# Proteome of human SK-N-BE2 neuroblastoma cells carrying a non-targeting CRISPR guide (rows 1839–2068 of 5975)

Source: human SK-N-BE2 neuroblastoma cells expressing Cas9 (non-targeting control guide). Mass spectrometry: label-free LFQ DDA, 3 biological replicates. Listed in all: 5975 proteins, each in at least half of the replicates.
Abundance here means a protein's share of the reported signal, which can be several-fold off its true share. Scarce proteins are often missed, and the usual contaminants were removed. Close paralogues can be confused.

1839. CRTAP	78 ppm
1840. RAB21	78 ppm
1841. GNA13	77 ppm
1842. PBK	77 ppm
1843. ATL2	77 ppm
1844. H0YC42 – Tumor protein D52	77 ppm
1845. CDKN2AIP	77 ppm
1846. ANXA11	77 ppm
1847. PQBP1	77 ppm
1848. DHX57	77 ppm
1849. COPS8	77 ppm
1850. ENY2	77 ppm
1851. RAI1	77 ppm
1852. STAG2	77 ppm
1853. RCOR1	77 ppm
1854. SCPEP1	77 ppm
1855. COPS7B	77 ppm
1856. MRPL24	77 ppm
1857. CERS2	77 ppm
1858. SMCHD1	77 ppm
1859. LAS1L	77 ppm
1860. TRIM24	77 ppm
1861. METAP1	76 ppm
1862. CKMT1A	76 ppm
1863. IRGQ	76 ppm
1864. PPIF	76 ppm
1865. TRIR	76 ppm
1866. CD44	76 ppm
1867. MRPL19	76 ppm
1868. CLEC16A	76 ppm
1869. ZC3H18	76 ppm
1870. GTF3C5	76 ppm
1871. GSS	76 ppm
1872. MEPCE	76 ppm
1873. ATP6V1C1	76 ppm
1874. VPS45	76 ppm
1875. CLPP	76 ppm
1876. SPART	75 ppm
1877. IDH3B	75 ppm
1878. BROX	75 ppm
1879. THUMPD1	75 ppm
1880. NAB2	75 ppm
1881. CNTN1	75 ppm
1882. WDR46	75 ppm
1883. H1-0	75 ppm
1884. PEG10	75 ppm
1885. PPFIBP1	75 ppm
1886. SNX27	75 ppm
1887. RPRD1A	75 ppm
1888. DDX20	75 ppm
1889. CUL4B	75 ppm
1890. DYNLL1	75 ppm
1891. MEX3A	75 ppm
1892. UTP25	75 ppm
1893. UBE2S	75 ppm
1894. BIRC6	74 ppm
1895. REXO2	74 ppm
1896. FLOT1	74 ppm
1897. MRPS27	74 ppm
1898. POLR2H	74 ppm
1899. DHX29	73 ppm
1900. STRBP	73 ppm
1901. CSTF1	73 ppm
1902. VPS26A	73 ppm
1903. SNX6	73 ppm
1904. UFM1	73 ppm
1905. CORO7	73 ppm
1906. HSPBP1	73 ppm
1907. HLTF	73 ppm
1908. PHPT1	73 ppm
1909. NDUFS8	73 ppm
1910. SPCS2	73 ppm
1911. NDUFS6	73 ppm
1912. NOL9	73 ppm
1913. CYRIB	73 ppm
1914. UTP6	72 ppm
1915. EEA1	72 ppm
1916. EHMT1	72 ppm
1917. EXOSC3	72 ppm
1918. MRPS22	72 ppm
1919. SNRPG/SNRPGP15	72 ppm
1920. TRMT1	72 ppm
1921. AFG2A	72 ppm
1922. NELFA	72 ppm
1923. RBM17	72 ppm
1924. RABL6	72 ppm
1925. HTATSF1	72 ppm
1926. TMEM43	72 ppm
1927. AATF	72 ppm
1928. UCK2	71 ppm
1929. TMEM33	71 ppm
1930. SCAF4	71 ppm
1931. DCXR	71 ppm
1932. POLR2C	71 ppm
1933. LGALS3	71 ppm
1934. VTA1	71 ppm
1935. POR	71 ppm
1936. NIPSNAP2	71 ppm
1937. CDK5RAP3	71 ppm
1938. TMEM214	71 ppm
1939. MRPS31	70 ppm
1940. PXN	70 ppm
1941. LRPAP1	70 ppm
1942. ATP6V1H	70 ppm
1943. GSPT2	70 ppm
1944. KMT2A	70 ppm
1945. SLC16A1	70 ppm
1946. TOX4	70 ppm
1947. TBCD	70 ppm
1948. SMAP	70 ppm
1949. RPRD1B	69 ppm
1950. LSS	69 ppm
1951. PTGES2	69 ppm
1952. PPP3CA	69 ppm
1953. ISY1	69 ppm
1954. GLG1	69 ppm
1955. ZMYND8	69 ppm
1956. SH3PXD2B	69 ppm
1957. MRPL47	69 ppm
1958. POLDIP2	69 ppm
1959. ASH2L	69 ppm
1960. MBNL1	69 ppm
1961. GOLIM4	69 ppm
1962. LSM14B	69 ppm
1963. PCOLCE	69 ppm
1964. UBR5	69 ppm
1965. FAM98A	69 ppm
1966. MARK2	69 ppm
1967. ATP6V0A1	69 ppm
1968. WDR33	69 ppm
1969. DHFR	69 ppm
1970. RPS6KA3	69 ppm
1971. DDX41	69 ppm
1972. PPP4R3A	69 ppm
1973. MFAP1	69 ppm
1974. GNS	68 ppm
1975. BRD3	68 ppm
1976. P3H1	68 ppm
1977. NIF3L1	68 ppm
1978. S100A4	68 ppm
1979. CD81	68 ppm
1980. PFDN1	68 ppm
1981. MLEC	68 ppm
1982. SEC61A1	68 ppm
1983. KLHL42	68 ppm
1984. AKAP8	68 ppm
1985. MED16	68 ppm
1986. SMARCD2	68 ppm
1987. AFG3L2	68 ppm
1988. PTK2	68 ppm
1989. CAPN1	68 ppm
1990. LSM3	68 ppm
1991. PDLIM4	68 ppm
1992. NLE1	68 ppm
1993. FLOT2	67 ppm
1994. COMT	67 ppm
1995. GNPNAT1	67 ppm
1996. TSG101	67 ppm
1997. FKBP9	67 ppm
1998. EXOC4	67 ppm
1999. GBE1	67 ppm
2000. ATRX	67 ppm
2001. MYDGF	67 ppm
2002. ENOPH1	67 ppm
2003. NHLRC2	67 ppm
2004. USP15	67 ppm
2005. MRPL46	67 ppm
2006. SDAD1	67 ppm
2007. VAPA	66 ppm
2008. THOC1	66 ppm
2009. HELLS	66 ppm
2010. MRPL10	66 ppm
2011. S100A16	66 ppm
2012. MOV10	66 ppm
2013. GLRX5	66 ppm
2014. EPB41	66 ppm
2015. CAST	66 ppm
2016. YME1L1	66 ppm
2017. BUD31	66 ppm
2018. TAGLN	66 ppm
2019. CARHSP1	66 ppm
2020. LNPK	66 ppm
2021. PWP1	66 ppm
2022. GPKOW	66 ppm
2023. ANK3	66 ppm
2024. CDC42BPB	66 ppm
2025. NUCKS1	66 ppm
2026. POLR1G	66 ppm
2027. TMED2	66 ppm
2028. WAPL	65 ppm
2029. MRPL38	65 ppm
2030. KIF4A	65 ppm
2031. AARS2	65 ppm
2032. PLEKHA5	65 ppm
2033. STOM	65 ppm
2034. B2M	65 ppm
2035. OXSR1	65 ppm
2036. GBF1	65 ppm
2037. MRPS35	65 ppm
2038. TRIP11	65 ppm
2039. MAD1L1	65 ppm
2040. WARS2	65 ppm
2041. NUDT19	65 ppm
2042. PPP1R12A	64 ppm
2043. YARS2	64 ppm
2044. YTHDC1	64 ppm
2045. MYO1C	64 ppm
2046. MAP1LC3B/MAP1LC3B2	64 ppm
2047. SKIC2	64 ppm
2048. NUCB2	64 ppm
2049. KNOP1	64 ppm
2050. ILKAP	64 ppm
2051. FOXK1	64 ppm
2052. PPP1CC	64 ppm
2053. GOLGA3	64 ppm
2054. CAMSAP2	64 ppm
2055. IVD	64 ppm
2056. LIMS3	64 ppm
2057. CCDC6	64 ppm
2058. RNF2	64 ppm
2059. PTCD1	64 ppm
2060. CHD7	64 ppm
2061. HSDL2	64 ppm
2062. LIMD2	64 ppm
2063. SHC1	64 ppm
2064. SNX3	64 ppm
2065. WASHC2A/WASHC2C	64 ppm
2066. NSD2	64 ppm
2067. SLC25A4	63 ppm
2068. TTC1	63 ppm